3-Hydroxyoleylcarnitine

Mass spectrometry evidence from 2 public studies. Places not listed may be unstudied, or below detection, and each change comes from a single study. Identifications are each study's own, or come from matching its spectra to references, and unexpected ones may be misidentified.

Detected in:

cecal contents (Mus musculus) [1 study]
cecal contents (Mus musculus with Eggerthella lenta) [1 study]
large intestine contents (Mus musculus) [1 study]
large intestine contents (Mus musculus with Eggerthella lenta) [1 study]
small intestine contents (Mus musculus) [1 study]
small intestine contents (Mus musculus with Eggerthella lenta) [1 study]
heart (Mus musculus) [1 study]